Drosophila melanogaster fne Found in neurons, isoform A

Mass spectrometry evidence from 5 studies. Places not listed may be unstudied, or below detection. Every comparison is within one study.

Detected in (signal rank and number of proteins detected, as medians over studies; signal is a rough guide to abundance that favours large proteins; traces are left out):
• head | #1400 of 5300 (3 studies, 890 to 2000)

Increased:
• salm knockdown vs wild type [indirect flight muscles of adult Drosophila melanogaster]: 2.7× (n=2)

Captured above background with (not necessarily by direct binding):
• UV-crosslinked mimi RNA pull-down vs non-crosslinked control [mimi lncRNA antisense purification from heads of adult Drosophila melanogaster]: quantified only in UV crosslinked (n=4)